AP3M1 AP-3 complex subunit mu-1 in Bos taurus [Q24K11]

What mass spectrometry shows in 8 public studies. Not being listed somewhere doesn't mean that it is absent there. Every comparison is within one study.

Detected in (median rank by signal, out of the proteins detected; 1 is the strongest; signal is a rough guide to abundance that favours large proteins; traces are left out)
- granulosa cells  no. 1500 of 4100 (1 study)
- rumen epithelium  no. 1300 of 3000 (1 study)
- arcuate nucleus  no. 1600 of 4300 (1 study)
- kidney  no. 1800 of 5200 (1 study)
- submandibular gland  no. 1500 of 3100 (1 study)
- testis  no. 2700 of 4400 (1 study)
- anterior pituitary  no. 2500 of 3800 (1 study)

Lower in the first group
- heat inactivation after EV depletion vs no heat inactivation, in small extracellular vesicles isolated by ultracentrifugation from foetal bovine serum: 3.1x (n=3)